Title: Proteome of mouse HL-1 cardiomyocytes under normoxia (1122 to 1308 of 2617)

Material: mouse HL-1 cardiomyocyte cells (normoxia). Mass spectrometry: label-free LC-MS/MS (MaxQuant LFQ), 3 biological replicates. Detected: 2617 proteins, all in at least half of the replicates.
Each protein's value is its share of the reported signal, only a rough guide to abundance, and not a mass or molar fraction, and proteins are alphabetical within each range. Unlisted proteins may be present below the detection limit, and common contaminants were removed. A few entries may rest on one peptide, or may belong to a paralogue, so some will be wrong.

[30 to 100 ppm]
Acaca/Acacb [Q5SWU9]; Aco1/Ireb2 [P28271]; Adk [P55264]; Afdn [Q9QZQ1]; Agfg1 [Q8K2K6]; Ahnak [E9Q616]; Alox5 [P48999]; Anpep [P97449]; Anxa8 [O35640]; Ap3b1 [Q9Z1T1]; Apex1 [P28352]; Arf5 [P84084]; Arhgap1 [Q5FWK3]; Arpp19/Ensa [P56212].
Asah1 [Q9WV54]; Atp5if1 [O35143]; Atxn10 [P28658]; Atxn2 [O70305]; Baiap2 [Q8BKX1]; Bcap31 [Q61335]; Bcat1 [P24288]; Camk2g [Q923T9]; Ccar1 [Q8CH18]; Cd82 [P40237]; Cdc5l [Q6A068]; Celf1 [P28659]; Ckap5 [A2AGT5]; Cks1b [P61025].
Coa7 [Q921H9]; Cope [O89079]; Cops3 [O88543]; Cops7a [Q9CZ04]; Coro1b [Q9WUM3]; Cpne3/Cpne9/Cpne6/… [Q8BT60]; Cpt2 [P52825]; Crlf3 [Q9Z2L7]; Csnk1d [F6VU53]; Dab2 [P98078]; Dctn4 [Q8CBY8]; Ddost [O54734]; Ddt [O35215]; Ddx19a/Ddx25 [Q61655].
Ddx42 [Q810A7]; Ddx46 [Q569Z5]; Dis3 [Q9CSH3]; Dnajc8 [Q6NZB0]; Dnmt1 [P13864]; Dpy30 [Q99LT0]; Dynlt1 [P51807]; Eif2b5 [Q8CHW4]; Emc8 [O70378]; Emd [O08579]; Eps8 [Q08509]; Fech [P22315]; Fkbp2 [P45878]; Fmo5 [P97872].
Fmr1 [P35922]; Fut8 [Q9WTS2]; Fxr2 [Q9WVR4]; Galk1 [Q9R0N0]; Gatad2b [Q8VHR5]; Get3 [O54984]; Gfm1 [Q8K0D5]; Glg1 [Q61543]; Gnl3 [Q8CI11]; Gpx4 [O70325]; Gtf2f1 [Q3THK3]; H1-0 [P10922]; Hadh [Q61425]; Hat1 [Q8BY71].
Heatr1 [G3X9B1]; Hectd1 [Q69ZR2]; Hmgcs1/Hmgcs2 [Q8JZK9]; Hnrnph3 [D3YWT1]; Hnrnpll [Q921F4]; Hspa14 [Q99M31]; Hspb8 [Q9JK92]; Inf2 [Q0GNC1]; Irf2bpl [Q8K3X4]; Ist1 [Q9CX00]; Kgd4 [Q9CQX8]; Kifbp [Q6ZPU9]; Lamb3 [Q61087]; Me1 [P06801].
Mesd [Q9ERE7]; Mrps6 [P58064]; Msrb3 [Q8BU85]; Mtch2 [Q791V5]; Myadm [O35682]; Myh11 [O08638]; Myh14 [Q6URW6]; Ndrg3 [Q9QYF9]; Nedd4l [Q8CFI0]; Nmt1 [O70310]; Nomo1 [Q6GQT9]; Npm3 [Q9CPP0]; Nrdc [Q8BHG1]; Nup133 [Q8R0G9].
Nup155 [Q99P88]; Nup160 [Q9Z0W3]; Nup35 [Q8R4R6]; Ogt [Q8CGY8]; Pafah1b2 [Q61206]; Paip1 [Q8VE62]; Pak1 [O88643]; Pakap [O54931]; Pcnp [Q6P8I4]; Pdcd5 [P56812]; Pdlim2 [Q8R1G6]; Pepd [Q11136]; Pfdn6 [Q03958]; Phf11 [A6H5X4].
Phpt1 [Q9DAK9]; Pin1 [Q9QUR7]; Pin4 [Q9CWW6]; Pitpnb [P53811]; Plpbp [Q9Z2Y8]; Pmpcb [Q9CXT8]; Pnpt1 [Q8K1R3]; Poldip3 [Q8BG81]; Polr2a [P08775]; Polr2b [Q8CFI7]; Ppil1 [Q9D0W5]; Ppp1r12a [Q9DBR7]; Ppp1r7 [Q3UM45]; Prcc [Q9EQC8].
Prkcb/Prkca [P68404]; Ptpn23 [Q6PB44]; Ptrh2 [Q8R2Y8]; Pycr3 [Q9DCC4]; Qki [Q9QYS9]; Rab18 [P35293]; Rab1b [Q9D1G1]; Rab21 [P35282]; Ranbp3 [Q9CT10]; Rap1gds1 [E9Q912]; Rbm8a [Q9CWZ3]; Rexo2 [Q9D8S4]; Rhob [P62746]; Rock2 [P70336].
Rpa2 [Q62193]; Rpn2 [Q9DBG6]; Rrm1 [P07742]; Scpep1 [Q920A5]; Serpinb2 [P12388]; Sf3a2 [Q62203]; Sf3b4 [Q8QZY9]; Sfxn3 [Q91V61]; Sgpl1 [Q8R0X7]; Slc25a24 [Q8BMD8]; Smarca5/Smarca1 [Q91ZW3]; Snrpe [P62305]; Snw1 [Q9CSN1]; Snx9 [Q91VH2].
Spr [Q64105]; Srp68 [Q8BMA6]; Stk24 [Q99KH8]; Stoml2 [Q99JB2]; Suclg1 [Q9WUM5]; Sumo1 [P63166]; Supt16h [Q920B9]; Tax1bp3 [Q9DBG9]; Tbc1d15 [Q9CXF4]; Tbcb [Q9D1E6]; Tbl1x [Q9QXE7]; Tcof1 [O08784]; Timm13 [P62075]; Timm17a [Q9Z0V8].
Tomm22 [Q9CPQ3]; Tor1aip1 [Q921T2]; Tppp3 [Q9CRB6]; Trim16 [Q99PP9]; Trim47 [Q8C0E3]; Triobp [Q99KW3]; Tsfm [Q9CZR8]; Tsn [Q62348]; U2surp [Q6NV83]; Uba6 [Q8C7R4]; Ubap2 [Q91VX2]; Ubr4 [A2AN08]; Ubtf [P25976]; Ufm1 [P61961].
Uggt1 [Q6P5E4]; Vbp1 [P61759]; Vwa5a [Q99KC8]; Zc3h15 [Q3TIV5]; Znf207 [Q9JMD0].